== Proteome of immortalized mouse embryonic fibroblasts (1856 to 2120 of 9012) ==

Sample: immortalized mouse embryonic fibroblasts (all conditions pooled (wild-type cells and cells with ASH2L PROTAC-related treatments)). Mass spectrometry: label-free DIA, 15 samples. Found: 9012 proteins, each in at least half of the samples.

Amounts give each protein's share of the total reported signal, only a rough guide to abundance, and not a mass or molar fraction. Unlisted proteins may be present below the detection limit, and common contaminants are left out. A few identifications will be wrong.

1856. Arhgdib (Rho GDP-dissociation inhibitor 2) | 72 ppm
1857. Ptpa (Serine/threonine-protein phosphatase 2A activator) | 72 ppm
1858. Tbk1 (Serine/threonine-protein kinase TBK1) | 72 ppm
1859. Sf3b5 (Splicing factor 3B subunit 5) | 72 ppm
1860. Col6a3 (Collagen, type VI, alpha 3) | 72 ppm
1861. Skic3 (Superkiller complex protein 3) | 72 ppm
1862. Ripk3 (Receptor-interacting serine/threonine-protein kinase 3) | 71 ppm
1863. Nomo1 (BOS complex subunit NOMO1) | 71 ppm
1864. Rai14 (Ankycorbin) | 71 ppm
1865. Ptk2 (Focal adhesion kinase 1) | 71 ppm
1866. Cyb5r1 (NADH-cytochrome b5 reductase 1) | 71 ppm
1867. Srp68 (Signal recognition particle subunit SRP68) | 71 ppm
1868. Fndc3a (Fibronectin type-III domain-containing protein 3A) | 71 ppm
1869. Sart3 (Spliceosome associated factor 3, U4/U6 recycling protein) | 71 ppm
1870. Alg5 (Dolichyl-phosphate beta-glucosyltransferase) | 71 ppm
1871. Lamb1 (Laminin subunit beta-1) | 71 ppm
1872. Akr1b8 (Aldose reductase-related protein 2) | 71 ppm
1873. Mcm5 (DNA replication licensing factor MCM5) | 71 ppm
1874. Rcc1 (Regulator of chromosome condensation) | 71 ppm
1875. Nnt (NAD(P) transhydrogenase, mitochondrial) | 71 ppm
1876. Ppme1 (Protein phosphatase methylesterase 1) | 71 ppm
1877. Hmox2 (Heme oxygenase 2) | 71 ppm
1878. Filip1l (Filamin A-interacting protein 1-like) | 71 ppm
1879. Prrc2c (Protein PRRC2C) | 71 ppm
1880. Acaa2 (3-ketoacyl-CoA thiolase, mitochondrial) | 71 ppm
1881. G6pdx (Glucose-6-phosphate 1-dehydrogenase X) | 71 ppm
1882. Tspan31 (Tetraspanin-31) | 71 ppm
1883. Uba3 (NEDD8-activating enzyme E1 catalytic subunit) | 71 ppm
1884. Macroh2a2 (Core histone macro-H2A.2) | 71 ppm
1885. Gpx8 (Probable glutathione peroxidase 8) | 70 ppm
1886. Nup88 (Nuclear pore complex protein Nup88) | 70 ppm
1887. Myef2 (Myelin expression factor 2) | 70 ppm
1888. Hemk2 (Methyltransferase HEMK2) | 70 ppm
1889. Slmap (Sarcolemmal membrane-associated protein) | 70 ppm
1890. Atl1 (Atlastin-1) | 70 ppm
1891. Ppp4r1 (Serine/threonine-protein phosphatase 4 regulatory subunit 1) | 70 ppm
1892. Ptbp2 (Polypyrimidine tract-binding protein 2) | 70 ppm
1893. Cstf2 (Cleavage stimulation factor subunit 2) | 70 ppm
1894. Aurka (Aurora kinase A) | 70 ppm
1895. Micos10 (MICOS complex subunit Mic10) | 70 ppm
1896. Srsf9 (Serine/arginine-rich splicing factor 9) | 70 ppm
1897. Spast (Spastin) | 70 ppm
1898. Pkp2 (Plakophilin-2) | 70 ppm
1899. Atp6v1e1 (V-type proton ATPase subunit E 1) | 70 ppm
1900. Abhd14b (Putative protein-lysine deacylase ABHD14B) | 70 ppm
1901. Ogfr (Opioid growth factor receptor) | 70 ppm
1902. Nif3l1 (NIF3-like protein 1) | 70 ppm
1903. Uchl5 (Ubiquitin carboxyl-terminal hydrolase isozyme L5) | 70 ppm
1904. Znf207 (BUB3-interacting and GLEBS motif-containing protein ZNF207) | 70 ppm
1905. Atxn2 (Ataxin-2) | 70 ppm
1906. Dlg5 (Disks large homolog 5) | 70 ppm
1907. Exosc3 (Exosome complex component RRP40) | 70 ppm
1908. Map2k5 (Dual specificity mitogen-activated protein kinase kinase 5) | 69 ppm
1909. Mrps34 (Small ribosomal subunit protein mS34) | 69 ppm
1910. Gphn (Gephyrin) | 69 ppm
1911. Snx5 (Sorting nexin-5) | 69 ppm
1912. Gcat (2-amino-3-ketobutyrate coenzyme A ligase, mitochondrial) | 69 ppm
1913. Akap9 (A-kinase anchor protein 9) | 69 ppm
1914. Shmt1 (Serine hydroxymethyltransferase, cytosolic) | 69 ppm
1915. Thoc2 (THO complex subunit 2) | 69 ppm
1916. Mrto4 (mRNA turnover protein 4 homolog) | 69 ppm
1917. Agtpbp1 (Cytosolic carboxypeptidase 1) | 69 ppm
1918. Mast4 (Microtubule-associated serine/threonine-protein kinase 4) | 69 ppm
1919. Gltp (Glycolipid transfer protein) | 69 ppm
1920. Cat (Catalase) | 69 ppm
1921. Arih1 (E3 ubiquitin-protein ligase ARIH1) | 69 ppm
1922. Snap23 (Synaptosomal-associated protein 23) | 69 ppm
1923. Kirrel1 (Kin of IRRE-like protein 1) | 69 ppm
1924. Itga1 (Integrin alpha-1) | 69 ppm
1925. Bag5 (BAG family molecular chaperone regulator 5) | 69 ppm
1926. Pin4 (Peptidyl-prolyl cis-trans isomerase NIMA-interacting 4) | 69 ppm
1927. Ndufb8 (NADH dehydrogenase [ubiquinone] 1 beta subcomplex subunit 8, mitochondrial) | 69 ppm
1928. Cnpy3 (Protein canopy homolog 3) | 68 ppm
1929. Naa12 (N-terminal amino-acid N(alpha)-acetyltransferase NatA) | 68 ppm
1930. Tbc1d1 (TBC1 domain family member 1) | 68 ppm
1931. Uimc1 (BRCA1-A complex subunit RAP80) | 68 ppm
1932. Prcp (Lysosomal Pro-X carboxypeptidase) | 68 ppm
1933. Tmco1 (Calcium load-activated calcium channel) | 68 ppm
1934. Araf (Serine/threonine-protein kinase A-Raf) | 68 ppm
1935. Tcaf1 (TRPM8 channel-associated factor 1) | 68 ppm
1936. P3h2 (Prolyl 3-hydroxylase 2) | 68 ppm
1937. Ssrp1 (FACT complex subunit SSRP1) | 68 ppm
1938. Grb2 (Growth factor receptor-bound protein 2) | 68 ppm
1939. Pde4d (3',5'-cyclic-AMP phosphodiesterase 4D) | 68 ppm
1940. Lman2l (VIP36-like protein) | 68 ppm
1941. Mcts1 (Malignant T-cell-amplified sequence 1) | 68 ppm
1942. Denr (Density-regulated protein) | 67 ppm
1943. Ppp5c (Serine/threonine-protein phosphatase 5) | 67 ppm
1944. Atrx (Transcriptional regulator ATRX) | 67 ppm
1945. Rala (Ras-related protein Ral-A) | 67 ppm
1946. Mpst (3-mercaptopyruvate sulfurtransferase) | 67 ppm
1947. Cluh (Clustered mitochondria protein homolog) | 67 ppm
1948. Gng2 (Guanine nucleotide-binding protein G(I)/G(S)/G(O) subunit gamma-2) | 67 ppm
1949. Smarcc1 (SWI/SNF complex subunit SMARCC1) | 67 ppm
1950. Hsd17b8 ((3R)-3-hydroxyacyl-CoA dehydrogenase) | 67 ppm
1951. Ranbp3 (Ran-binding protein 3) | 67 ppm
1952. Supt16h (FACT complex subunit SPT16) | 67 ppm
1953. Celf1 (CUGBP Elav-like family member 1) | 67 ppm
1954. Klc1 (Kinesin light chain 1) | 67 ppm
1955. Wdr33 (pre-mRNA 3' end processing protein WDR33) | 67 ppm
1956. Fbln2 (Fibulin-2) | 67 ppm
1957. Ap3m2 (AP-3 complex subunit mu-2) | 67 ppm
1958. Prkaca (cAMP-dependent protein kinase catalytic subunit alpha) | 67 ppm
1959. Dnajc3 (DnaJ homolog subfamily C member 3) | 67 ppm
1960. Fnbp1 (Formin-binding protein 1) | 67 ppm
1961. Cdc42bpa (Serine/threonine-protein kinase MRCK alpha) | 67 ppm
1962. Ltbp1 (Latent-transforming growth factor beta-binding protein 1) | 67 ppm
1963. Gtf3c4 (General transcription factor 3C polypeptide 4) | 67 ppm
1964. Ndufb10 (NADH dehydrogenase [ubiquinone] 1 beta subcomplex subunit 10) | 67 ppm
1965. Dpy30 (Protein dpy-30 homolog) | 67 ppm
1966. Golga7 (Golgin subfamily A member 7) | 67 ppm
1967. Tmed4 (Transmembrane emp24 domain-containing protein 4) | 67 ppm
1968. Gaa (Lysosomal alpha-glucosidase) | 67 ppm
1969. Srp72 (Signal recognition particle subunit SRP72) | 67 ppm
1970. Apeh (Acylamino-acid-releasing enzyme) | 67 ppm
1971. Ddrgk1 (DDRGK domain-containing protein 1) | 67 ppm
1972. Atad1 (Outer mitochondrial transmembrane helix translocase) | 66 ppm
1973. Cdca2 (Cell division cycle-associated protein 2) | 66 ppm
1974. Bbs7 (BBSome complex member BBS7) | 66 ppm
1975. Cpne1 (Copine-1) | 66 ppm
1976. Lzic (Protein LZIC) | 66 ppm
1977. Lypla2 (Acyl-protein thioesterase 2) | 66 ppm
1978. Bccip (BRCA2 and CDKN1A-interacting protein) | 66 ppm
1979. Map1s (Microtubule-associated protein 1S) | 66 ppm
1980. Glb1 (Beta-galactosidase) | 66 ppm
1981. Emc8 (ER membrane protein complex subunit 8) | 66 ppm
1982. Pdcd10 (Programmed cell death protein 10) | 66 ppm
1983. Cnot1 (CCR4-NOT transcription complex subunit 1) | 66 ppm
1984. Raver1 (Ribonucleoprotein PTB-binding 1) | 66 ppm
1985. Tacc2 (Transforming acidic coiled-coil-containing protein 2) | 66 ppm
1986. Top3b (DNA topoisomerase 3-beta-1) | 66 ppm
1987. Ifitm2 (Interferon-induced transmembrane protein 2) | 66 ppm
1988. Ppp2r5a (Serine/threonine-protein phosphatase 2A 56 kDa regulatory subunit alpha isoform) | 66 ppm
1989. Prpsap1 (Phosphoribosyl pyrophosphate synthase-associated protein 1) | 66 ppm
1990. Chmp1b1 (Charged multivesicular body protein 1B1) | 66 ppm
1991. Drg1 (Developmentally-regulated GTP-binding protein 1) | 66 ppm
1992. Kpna3 (Importin subunit alpha-4) | 66 ppm
1993. Dpp9 (Dipeptidyl peptidase 9) | 66 ppm
1994. Smg1 (Serine/threonine-protein kinase SMG1) | 66 ppm
1995. Fstl1 (Follistatin-related protein 1) | 66 ppm
1996. Aldh1l2 (Mitochondrial 10-formyltetrahydrofolate dehydrogenase) | 65 ppm
1997. Man2b1 (Lysosomal alpha-mannosidase) | 65 ppm
1998. Dnajc13 (DnaJ heat shock protein family (Hsp40) member C13) | 65 ppm
1999. Psme2 (Proteasome activator complex subunit 2) | 65 ppm
2000. Nup62 (Nuclear pore glycoprotein p62) | 65 ppm
2001. Pias4 (E3 SUMO-protein ligase PIAS4) | 65 ppm
2002. Impa1 (Inositol monophosphatase 1) | 65 ppm
2003. Ccdc124 (Coiled-coil domain-containing protein 124) | 65 ppm
2004. Ddx47 (Probable ATP-dependent RNA helicase DDX47) | 65 ppm
2005. Sh3glb2 (Endophilin-B2) | 65 ppm
2006. Nudt5 (ADP-sugar pyrophosphatase) | 65 ppm
2007. Wapl (Wings apart-like protein homolog) | 65 ppm
2008. Itprid2 (Protein ITPRID2) | 65 ppm
2009. Ap3b1 (AP-3 complex subunit beta-1) | 65 ppm
2010. Pgm2 (Phosphopentomutase) | 65 ppm
2011. Larp4 (La-related protein 4) | 65 ppm
2012. Plod2 (Procollagen-lysine,2-oxoglutarate 5-dioxygenase 2) | 65 ppm
2013. Exoc8 (Exocyst complex component 8) | 65 ppm
2014. Arl2 (ADP-ribosylation factor-like protein 2) | 65 ppm
2015. Ndufs2 (NADH dehydrogenase [ubiquinone] iron-sulfur protein 2, mitochondrial) | 65 ppm
2016. Vta1 (Vacuolar protein sorting-associated protein VTA1 homolog) | 65 ppm
2017. Kgd4 (Alpha-ketoglutarate dehydrogenase component 4) | 65 ppm
2018. Vps4b (Vacuolar protein sorting-associated protein 4B) | 65 ppm
2019. Upf2 (Regulator of nonsense transcripts 2) | 65 ppm
2020. Rab23 (Ras-related protein Rab-23) | 65 ppm
2021. Mrpl19 (Large ribosomal subunit protein bL19m) | 65 ppm
2022. Tsg101 (Tumor susceptibility gene 101 protein) | 65 ppm
2023. Ercc4 (DNA repair endonuclease XPF) | 64 ppm
2024. Actr1b (Beta-centractin) | 64 ppm
2025. Itch (E3 ubiquitin-protein ligase Itchy) | 64 ppm
2026. Pole2 (DNA polymerase epsilon subunit 2) | 64 ppm
2027. Dpp7 (Dipeptidyl peptidase 2) | 64 ppm
2028. Dync1li2 (Cytoplasmic dynein 1 light intermediate chain 2) | 64 ppm
2029. Peak1 (Inactive tyrosine-protein kinase PEAK1) | 64 ppm
2030. Plcd1 (1-phosphatidylinositol 4,5-bisphosphate phosphodiesterase delta-1) | 64 ppm
2031. Sun1 (SUN domain-containing protein 1) | 64 ppm
2032. Ilvbl (2-hydroxyacyl-CoA lyase 2) | 64 ppm
2033. Rbfox2 (RNA binding protein fox-1 homolog 2) | 64 ppm
2034. Rbm4b (RNA-binding protein 4B) | 64 ppm
2035. Purb (Transcriptional regulator protein Pur-beta) | 64 ppm
2036. Cdk5 (Cyclin-dependent kinase 5) | 64 ppm
2037. Etfdh (Electron transfer flavoprotein-ubiquinone oxidoreductase, mitochondrial) | 64 ppm
2038. Plekha5 (Pleckstrin homology domain containing, family A member 5) | 64 ppm
2039. Aldh7a1 (Alpha-aminoadipic semialdehyde dehydrogenase) | 64 ppm
2040. Sacm1l (Phosphatidylinositol-3-phosphatase SAC1) | 63 ppm
2041. Rab8a (Ras-related protein Rab-8A) | 63 ppm
2042. Pfas (Phosphoribosylformylglycinamidine synthase) | 63 ppm
2043. Ndufb4 (NADH dehydrogenase [ubiquinone] 1 beta subcomplex subunit 4) | 63 ppm
2044. Nrbp1 (Nuclear receptor-binding protein) | 63 ppm
2045. Prmt5 (Protein arginine N-methyltransferase 5) | 63 ppm
2046. Trappc3 (Trafficking protein particle complex subunit 3) | 63 ppm
2047. Prkaa1 (5'-AMP-activated protein kinase catalytic subunit alpha-1) | 63 ppm
2048. Strbp (Spermatid perinuclear RNA-binding protein) | 63 ppm
2049. Usp15 (Ubiquitin carboxyl-terminal hydrolase 15) | 63 ppm
2050. Dnajc9 (DnaJ homolog subfamily C member 9) | 63 ppm
2051. Ipo8 (Importin-8) | 63 ppm
2052. Inpp1 (Inositol polyphosphate 1-phosphatase) | 63 ppm
2053. Nop2 (28S rRNA (cytosine-C(5))-methyltransferase) | 63 ppm
2054. Apoo (MICOS complex subunit Mic26) | 63 ppm
2055. Q3UE31 (Uncharacterized protein KIAA0930 homolog) | 63 ppm
2056. Ap3d1 (AP-3 complex subunit delta-1) | 63 ppm
2057. Atf6b (Cyclic AMP-dependent transcription factor ATF-6 beta) | 63 ppm
2058. Tomm5 (Mitochondrial import receptor subunit TOM5 homolog) | 63 ppm
2059. Ccdc47 (PAT complex subunit CCDC47) | 63 ppm
2060. Carm1 (Histone-arginine methyltransferase CARM1) | 63 ppm
2061. Ndufs5 (NADH dehydrogenase [ubiquinone] iron-sulfur protein 5) | 63 ppm
2062. Chordc1 (Cysteine and histidine-rich domain-containing protein 1) | 62 ppm
2063. Ufc1 (Ubiquitin-fold modifier-conjugating enzyme 1) | 62 ppm
2064. Ndufa6 (NADH dehydrogenase [ubiquinone] 1 alpha subcomplex subunit 6) | 62 ppm
2065. Qdpr (Dihydropteridine reductase) | 62 ppm
2066. Prpsap2 (Phosphoribosyl pyrophosphate synthase-associated protein 2) | 62 ppm
2067. Emc7 (Endoplasmic reticulum membrane protein complex subunit 7) | 62 ppm
2068. Mrpl16 (Large ribosomal subunit protein uL16m) | 62 ppm
2069. Mad2l1 (Mitotic spindle assembly checkpoint protein MAD2A) | 62 ppm
2070. Smap1 (Stromal membrane-associated protein 1) | 62 ppm
2071. Ethe1 (Persulfide dioxygenase ETHE1, mitochondrial) | 62 ppm
2072. Bag6 (Large proline-rich protein BAG6) | 62 ppm
2073. Atp13a1 (Endoplasmic reticulum transmembrane helix translocase) | 62 ppm
2074. Nae1 (NEDD8-activating enzyme E1 regulatory subunit) | 62 ppm
2075. Pitpnm1 (Membrane-associated phosphatidylinositol transfer protein 1) | 62 ppm
2076. Emc2 (ER membrane protein complex subunit 2) | 62 ppm
2077. Vwa8 (von Willebrand factor A domain-containing protein 8) | 62 ppm
2078. Zmpste24 (CAAX prenyl protease 1 homolog) | 62 ppm
2079. Rpap1 (RNA polymerase II-associated protein 1) | 62 ppm
2080. Hgs (Hepatocyte growth factor-regulated tyrosine kinase substrate) | 62 ppm
2081. Ifi47 (GTP-binding protein) | 62 ppm
2082. Ndufs7 (NADH dehydrogenase [ubiquinone] iron-sulfur protein 7, mitochondrial) | 62 ppm
2083. Cdkn1a (Cyclin-dependent kinase inhibitor 1) | 62 ppm
2084. Sephs1 (Selenide, water dikinase 1) | 62 ppm
2085. Pmm2 (Phosphomannomutase 2) | 62 ppm
2086. Mapk13 (Mitogen-activated protein kinase 13) | 62 ppm
2087. Acaca (Acetyl-CoA carboxylase 1) | 62 ppm
2088. Pds5b (Sister chromatid cohesion protein PDS5 homolog B) | 62 ppm
2089. Rpa1 (Replication protein A 70 kDa DNA-binding subunit) | 62 ppm
2090. Samm50 (Sorting and assembly machinery component 50 homolog) | 61 ppm
2091. Ints7 (Integrator complex subunit 7) | 61 ppm
2092. Trip11 (Thyroid hormone receptor interactor 11) | 61 ppm
2093. Acadm (Medium-chain specific acyl-CoA dehydrogenase, mitochondrial) | 61 ppm
2094. Csnk1a1 (Casein kinase I isoform alpha) | 61 ppm
2095. Wasl (Actin nucleation-promoting factor WASL) | 61 ppm
2096. Tm9sf4 (Transmembrane 9 superfamily member 4) | 61 ppm
2097. Rap2a (Ras-related protein Rap-2a) | 61 ppm
2098. Pick1 (PRKCA-binding protein) | 61 ppm
2099. Fbxo4 (F-box only protein 4) | 61 ppm
2100. Lbr (Delta(14)-sterol reductase LBR) | 61 ppm
2101. Pepd (Xaa-Pro dipeptidase) | 61 ppm
2102. Nup214 (Nuclear pore complex protein Nup214) | 61 ppm
2103. Col4a2 (Collagen alpha-2(IV) chain) | 61 ppm
2104. Prkar1a (cAMP-dependent protein kinase type I-alpha regulatory subunit) | 61 ppm
2105. Akap1 (A-kinase anchor protein 1, mitochondrial) | 61 ppm
2106. Ppp2r5c (Serine/threonine-protein phosphatase 2A 56 kDa regulatory subunit gamma isoform) | 61 ppm
2107. Cox6a1 (Cytochrome c oxidase subunit 6A1, mitochondrial) | 61 ppm
2108. Ppp1r18 (Phostensin) | 61 ppm
2109. Ado (2-aminoethanethiol dioxygenase) | 61 ppm
2110. Pdcd6 (Programmed cell death protein 6) | 61 ppm
2111. Egfr (Epidermal growth factor receptor) | 61 ppm
2112. Ptrh2 (Peptidyl-tRNA hydrolase 2, mitochondrial) | 61 ppm
2113. Spag9 (C-Jun-amino-terminal kinase-interacting protein 4) | 61 ppm
2114. Cops7a (COP9 signalosome complex subunit 7a) | 61 ppm
2115. Pcnp (PEST proteolytic signal-containing nuclear protein) | 61 ppm
2116. Chmp7 (Charged multivesicular body protein 7) | 60 ppm
2117. Krtcap2 (Dolichyl-diphosphooligosaccharide--protein glycosyltransferase subunit KCP2) | 60 ppm
2118. Cuta (Protein CutA) | 60 ppm
2119. Col3a1 (Collagen alpha-1(III) chain) | 60 ppm
2120. Wdr36 (WD repeat domain 36) | 60 ppm